Mus musculus Ubiquitin-conjugating enzyme E2 Q1 (Ube2q1)

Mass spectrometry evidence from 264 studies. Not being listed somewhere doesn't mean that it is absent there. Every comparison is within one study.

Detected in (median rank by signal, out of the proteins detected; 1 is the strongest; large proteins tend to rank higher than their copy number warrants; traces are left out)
- pericytes | rank 700 of 5000 (1 study)
- BMA3.1A7 cells | rank 1200 of 5500 (1 study)
- oocytes | rank 1200 of 3900 (3 studies, 980 to 3700)
- BV-2 cells | rank 1600 of 6100 (4 studies, 1300 to 2400)
- ML-1 cells | rank 1700 of 7000 (1 study)
- RAW264.7 cells (Mus musculus with Streptococcus suis) | rank 1100 of 2800 (1 study)
- J774A.1 cells | rank 1700 of 5900 (1 study)
- ovary | rank 2000 of 7900 (1 study)
- bone marrow | rank 2200 of 7600 (2 studies, 1400 to 3000)
- bone marrow inflammatory monocytes | rank 2200 of 6700 (1 study)
- B16-F10 cells | rank 2300 of 7400 (1 study)
- NSC-34 cells | rank 2200 of 6300 (1 study)
- thalamus | rank 2600 of 8800 (1 study)
- cortex | rank 2300 of 6700 (1 study)
- B16 cells | rank 2100 of 5600 (1 study)
- calvarial osteoblasts | rank 2000 of 4800 (1 study)
- AML cells | rank 2200 of 5600 (1 study)
- muscle stem cells | rank 2500 of 6900 (1 study)
- N9 microglia | rank 2400 of 6300 (1 study)
- retinal progenitor cells | rank 2100 of 4700 (1 study)
- RAW264.7 cells | rank 2200 of 5300 (3 studies, 1300 to 2400)
- macrophages | rank 2300 of 5500 (2 studies, 2200 to 2500)
- testis | rank 2800 of 7800 (4 studies, 1800 to 6400)
- natural killer cells | rank 2200 of 4600 (1 study)
- lung tumor | rank 2400 of 5500 (1 study)
- bone marrow-derived macrophages | rank 2600 of 6300 (6 studies, 1500 to 3100)
- immortalized bone marrow-derived macrophages | rank 2300 of 5100 (3 studies, 1300 to 2700)
- NIH-3T3 cells | rank 2700 of 6800 (3 studies, 1200 to 3000)
- C2C12 cells | rank 2800 of 7200 (1 study)
- cortical neurons | rank 2700 of 6700 (2 studies, 2100 to 3400)
- neocortex | rank 2400 of 5100 (1 study)
- IMG microglial cells | rank 3000 of 7700 (2 studies, 2000 to 4000)
- activated splenocytes | rank 2400 of 5000 (1 study)
- hypothalamus | rank 2700 of 6300 (3 studies, 2100 to 3100)
- tenocytes | rank 2700 of 6200 (1 study)
- cancer-associated fibroblasts | rank 2600 of 5500 (1 study)
- naive CD4+ T cells | rank 2300 of 4500 (1 study)
- glomeruli | rank 3400 of 9700 (1 study)
- gastruloids | rank 2300 of 4400 (1 study)
- bone marrow neutrophils | rank 2200 of 3800 (2 studies, 2100 to 2300)
- MutuDC cells | rank 2900 of 6400 (1 study)
- Th2 cells | rank 3000 of 7200 (2 studies, 2700 to 3400)
- blood progenitor cells | rank 3300 of 8300 (1 study)
- round spermatids | rank 2800 of 6100 (2 studies, 2300 to 3400)
- B cells | rank 3000 of 6800 (2 studies, 2800 to 3200)
- primary myoblasts | rank 2900 of 6000 (1 study)
- hippocampus | rank 3000 of 6500 (15 studies, middle half 2400 to 3100)
- brain endothelial cells | rank 3200 of 7200 (1 study)
- Ba/F3 cells | rank 2800 of 5700 (1 study)
- hippocampal neurons | rank 3200 of 7300 (2 studies, 3100 to 3300)
- spinal cord macrophages | rank 3400 of 8400 (1 study)
- stomach | rank 3200 of 7100 (1 study)
- cultured microglia | rank 3200 of 7000 (1 study)
- CD8+ T cells | rank 3100 of 6800 (10 studies, middle half 3000 to 3400)
- iKras PDAC cells | rank 2700 of 5100 (1 study)
- cortical astrocytes | rank 3100 of 6500 (1 study)
- CD4+ T cells | rank 3200 of 7100 (7 studies, 2500 to 4400)
- activated B cells | rank 3400 of 7800 (2 studies, 2700 to 4100)
- immortalized macrophages | rank 2700 of 4900 (1 study)
- primary neurons | rank 3700 of 9200 (1 study)
- cytotoxic T cells | rank 3200 of 6600 (5 studies, 2600 to 3700)
- posterior presomitic mesoderm | rank 3400 of 7400 (1 study)
- spleen | rank 3500 of 7800 (8 studies, middle half 3200 to 3900)
- cortical neurons (Mus musculus with West Nile virus) | rank 2800 of 4800 (1 study)
- lymph node T cells | rank 3300 of 7000 (1 study)
- Hoxb8-derived neutrophils | rank 2500 of 3900 (1 study)
- hematopoietic progenitor cells | rank 3300 of 6600 (1 study)
- lung neutrophils | rank 2600 of 4200 (1 study)
- somites | rank 3500 of 7500 (1 study)
- striatum | rank 3200 of 6100 (6 studies, 1400 to 3900)
- liver sinusoidal endothelial cells | rank 3300 of 6500 (1 study)
- cerebellum | rank 3200 of 6000 (3 studies, 1800 to 3200)
- embryonic cerebral cortex | rank 3200 of 6200 (2 studies, 3000 to 3400)
- mast cells | rank 3300 of 6600 (1 study)
- pancreatic islets | rank 3800 of 8400 (3 studies, 3500 to 3800)
- embryonic stem cells | rank 3000 of 5300 (14 studies, middle half 2600 to 3200)
- cerebral cortex | rank 3400 of 6700 (8 studies, middle half 2600 to 3900)
- gonadal adipose tissue | rank 3300 of 6400 (1 study)
- inhibitory forebrain neurons | rank 2500 of 3800 (1 study)
- preosteoclasts | rank 3100 of 5600 (1 study)
- MH22a cells | rank 3300 of 6300 (1 study)
- embryonic fibroblasts | rank 3400 of 6800 (9 studies, middle half 3300 to 3900)
- large intestine | rank 3600 of 7300 (1 study)
- brain | rank 3300 of 6100 (23 studies, middle half 2700 to 3600)
- gastric epithelial cells | rank 2800 of 4400 (1 study)
- anterior presomitic mesoderm | rank 3600 of 7500 (1 study)
- kidney glomerulus | rank 4000 of 8800 (1 study)
- spermatogonia | rank 3300 of 5900 (2 studies, 2300 to 4200)
- spermatocytes | rank 3600 of 7000 (1 study)
- bEnd.3 cells | rank 3100 of 5300 (2 studies, 2900 to 3400)
- gonadal white adipocytes | rank 3800 of 7600 (1 study)
- retina | rank 3700 of 7500 (2 studies)
- mammary xenograft tumor (Homo sapiens with Mus musculus) | rank 3900 of 8100 (1 study)
- nucleus pulposus | rank 2800 of 4300 (1 study)
- subcutaneous white adipose tissue | rank 3400 of 6100 (3 studies, 3300 to 5400)
- splenic red pulp macrophages | rank 3400 of 6400 (1 study)
- T cells | rank 3400 of 6100 (3 studies, 2000 to 4000)
- mIMCD3 cells | rank 3200 of 5400 (1 study)
- spinal cord neural stem cells | rank 3200 of 5400 (1 study)
- bone marrow monocytes | rank 2900 of 4200 (1 study)
- midbrain | rank 3200 of 5100 (1 study)
- forebrain excitatory neurons | rank 3100 of 4700 (1 study)
- microglia | rank 3600 of 6300 (7 studies, 3300 to 5800)
- spinal cord stem cell cultures | rank 4000 of 7700 (1 study)
- LM3 cells | rank 3400 of 5800 (1 study)
- colon | rank 4300 of 8800 (3 studies, 3700 to 5300)
- sciatic nerve | rank 3700 of 6800 (2 studies, 3200 to 4300)
- Hoxb8 progenitor cells | rank 3100 of 4800 (1 study)
- colon epithelial cells | rank 3600 of 6200 (2 studies, 2700 to 4500)
- marginal zone B cells | rank 3200 of 4900 (1 study)
- splenic marginal zone B cells | rank 3200 of 4900 (1 study)
- spleen B cells | rank 3600 of 5900 (2 studies)
- lung | rank 3900 of 7000 (7 studies, 1800 to 5000)
- liver | rank 4000 of 7300 (15 studies, middle half 3700 to 4500)
- pluripotent stem cells | rank 3900 of 7000 (1 study)
- podocytes | rank 4000 of 7400 (1 study)
- forebrain | rank 4100 of 7600 (1 study)
- peritoneal macrophages | rank 3900 of 6800 (1 study)
- E0771 cells | rank 3700 of 6000 (1 study)
- lung adenocarcinoma cells | rank 3500 of 5500 (1 study)
- γδT17 cells | rank 3700 of 6100 (1 study)
- Hepa 1-6 cells | rank 4300 of 7800 (1 study)
- MIN6 cells | rank 3700 of 5600 (2 studies, 2000 to 5400)
- prefrontal cortex | rank 3900 of 6300 (2 studies, 3600 to 4300)
- neural retina | rank 3700 of 5300 (1 study)
- fibroblasts | rank 4500 of 7900 (1 study)
- kidney | rank 4500 of 7700 (6 studies, 3200 to 5200)
- small intestine | rank 4000 of 6000 (2 studies, 3300 to 4700)
- visceral adipose tissue | rank 4900 of 8700 (1 study)
- pancreas | rank 4500 of 7400 (2 studies, 4300 to 4700)
- small cell lung cancer cells | rank 4000 of 5700 (1 study)
- hepatoma cells | rank 5000 of 8600 (1 study)
- subcutaneous adipose tissue | rank 5000 of 8700 (1 study)
- epididymal white adipose tissue | rank 4500 of 6700 (2 studies, 4100 to 4900)
- embryo head | rank 4800 of 7400 (1 study)
- pancreatic cancer cells | rank 4800 of 7100 (1 study)
- lung fibroblasts | rank 4900 of 7100 (1 study)
- dorsal root ganglion | rank 5500 of 8800 (2 studies, 5400 to 5500)
- brown adipose tissue | rank 5300 of 7900 (1 study)

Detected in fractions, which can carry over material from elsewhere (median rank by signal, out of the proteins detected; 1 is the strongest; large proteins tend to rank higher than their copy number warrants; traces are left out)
- hippocampus, cytosol | rank 2200 of 7800 (1 study)
- cerebral cortex, cytosol | rank 2400 of 8200 (1 study)

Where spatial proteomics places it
- cytoplasm | liver

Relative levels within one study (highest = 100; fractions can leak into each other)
- BV-2 cells 100, cultured microglia 29, microglia 28
- brain 100, lung 65, bone marrow 61, small intestine 61, down to liver 40
- sciatic nerve 100, dorsal spinal cord 83, dorsal root ganglion 38
- fractions of neural stem cells: cytosol 100, whole 70, nucleus 18
- fractions of 4T1 cells: large extracellular vesicles 100, blebbisomes 92, small extracellular vesicles 70, 2800 g pellet 41

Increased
- activated vs naive — primary B cells from mouse lymph nodes — 2× (n=3)
- Lrrc58 siRNA A vs scramble siRNA — primary hepatocytes isolated from mouse liver, cultured — 1.3× (n=5)
- LPS (24 h) vs untreated — immortalized mouse macrophages (wild type) — 1.7× (n=3)
- LPS (24 h) vs untreated, in MARCKS knockout cells — immortalized mouse macrophages with CRISPR MARCKS knockout — 1.7× (n=3)
- ethanol vs untreated, in wild-type cells — mouse kidney medullary (KM) cells — quantified only in WT EtOH (n=3)
- ethanol vs untreated, in Bbs4 knockout cells — mouse kidney medullary (KM) cells — quantified only in Bbs4 KO EtOH (n=3)
- APP NL-G-F knock-in vs wild type, 12 months old — CD11b-positive microglia isolated from cerebrum of mice — 1.5× (n=3)
- postnatal day 15 vs day 10 — oocytes isolated from mouse ovaries — 1.6× (n=6)
- Mov10l1 conditional knockout vs littermate control — testes of adult mice — 2.4× (n=5)

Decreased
- wild-type C. rodentium-attached cells (6 dpi) vs uninfected — EpCAM+ colonic epithelial cells sorted from distal colon of C57BL/6 mice — 1.4× (n=3)
- CRM12 C. rodentium-attached cells (6 dpi) vs uninfected — EpCAM+ colonic epithelial cells sorted from distal colon of C57BL/6 mice — 1.4× (n=3)
- CYLD-deficient vs wild-type, day 4 of reprogramming — mouse embryonic fibroblasts and early iPSC colonies during reprogramming with Yamanaka factors — 1.6× (n=3)
- osmotic stress (sucrose 450 mosm/L, 24 h) vs control medium, both mock transfected — mouse embryonic fibroblast (MEF) cells — 2.2× (n=5)

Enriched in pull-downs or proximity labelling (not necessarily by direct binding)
- APEX2 labeling vs APEX2-negative control — streptavidin pull-downs from medial forebrain bundle of adult mice with APEX2 expressed in dopaminergic neurons — quantified only in MFB APEX2 (n=4)
- anti-α1 IP vs anti-Gria2/3 control IP — immunoprecipitates from mouse olfactory bulb extract — 2.7× (n=4)

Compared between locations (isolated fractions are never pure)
- dorsal spinal cord vs dorsal root ganglia — Mus musculus — 2.2× higher (n=6)
- kidney vs brain — Mus musculus — 1.6× lower (n=2)
- liver vs brain — Mus musculus — 1.7× lower (n=2)
- nucleus vs whole cell input — mouse neural stem cells — 3.8× lower (n=4)
- nucleus vs cytosol — mouse neural stem cells — 5.5× lower (n=4)

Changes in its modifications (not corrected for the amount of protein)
- S217 phosphorylation (Q7TSS2): Ybx1 shRNA knockdown vs non-targeting shRNA — mouse Ba/F3 pro-B cells expressing JAK2 V617F — quantified only in shNT control (n=4)